Danio rerio cdc42bpb (non-specific serine/threonine protein kinase)

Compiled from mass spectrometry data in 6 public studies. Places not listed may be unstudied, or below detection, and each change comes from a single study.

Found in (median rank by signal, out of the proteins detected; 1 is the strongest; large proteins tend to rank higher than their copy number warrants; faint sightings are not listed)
• ventricle: #730 of 5000 (1 study)
• atrium: #1300 of 5300 (1 study)
• sperm: #1800 of 4700 (1 study)
• larval trunk: #2400 of 5700 (1 study)
• embryo: #3000 of 7700 (1 study)
• liver: #2700 of 5200 (1 study)
• PAC2 cells: #3200 of 6400 (1 study)